**APY1 Apyrase 1 in Arabidopsis thaliana**

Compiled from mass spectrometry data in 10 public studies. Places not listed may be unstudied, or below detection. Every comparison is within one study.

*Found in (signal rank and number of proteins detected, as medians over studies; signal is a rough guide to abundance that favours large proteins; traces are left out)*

• mature pollen	rank 2100 of 3700 (1 study)
• leaf	rank 2700 of 4300 (1 study)
• root	rank 4100 of 6400 (2 studies, 3300 to 4900)
• seed	rank 4700 of 7800 (1 study)
• whole plant	rank 7100 of 10000 (1 study)

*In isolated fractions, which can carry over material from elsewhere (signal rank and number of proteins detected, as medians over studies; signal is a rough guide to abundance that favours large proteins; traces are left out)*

• root, plasma membrane	rank 950 of 4800 (1 study)

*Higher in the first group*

• phosphate vs phosphate-starved, in Arabidopsis thaliana suspension cell cultures: 2.1-fold (n=4)

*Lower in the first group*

• imbibed (48 h) vs after-ripened seeds, monosomal fraction, in seeds of Arabidopsis thaliana accession Cvi-0: 2.5-fold (n=3)
• Cvi-0 vs Col-0, imbibed seeds, polysomal fraction, in seeds of Arabidopsis thaliana accession Cvi-0 vs seeds of Arabidopsis thaliana accession Col-0: 4.1-fold (n=3)
• carbon starvation vs control with carbon, in Arabidopsis thaliana Col-0 plants: 2.4-fold (n=4)